Title: Proteasome subunit beta (PSMB5) in Canis lupus [E2R3R2]

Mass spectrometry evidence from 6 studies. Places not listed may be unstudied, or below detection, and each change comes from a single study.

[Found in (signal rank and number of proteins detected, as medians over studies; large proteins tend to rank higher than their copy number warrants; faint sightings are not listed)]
endothelial colony-forming cells — rank 1200 of 7200 (1 study)
mammary tumor — rank 630 of 2000 (1 study)
SI-6 cells (Canis lupus familiaris with Influenza A virus) — rank 630 of 1300 (1 study)
MDCK cells (Canis lupus familiaris with Influenza A virus) — rank 730 of 1300 (1 study)

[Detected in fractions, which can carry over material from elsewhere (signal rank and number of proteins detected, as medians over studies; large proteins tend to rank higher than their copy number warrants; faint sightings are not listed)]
cerebrospinal fluid, extracellular vesicles — rank 270 of 1300 (1 study)
cerebrospinal fluid, SEC fraction 5 — rank 300 of 1200 (1 study)
dog uterine stromal cells, extracellular vesicles — rank 510 of 2200 (1 study)
distal colon, mucus — rank 1000 of 3600 (1 study)

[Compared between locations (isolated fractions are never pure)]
SEC fraction 3 (EV-enriched) vs intact CSF, in pooled cerebrospinal fluid from dogs: 57-fold higher (n=3)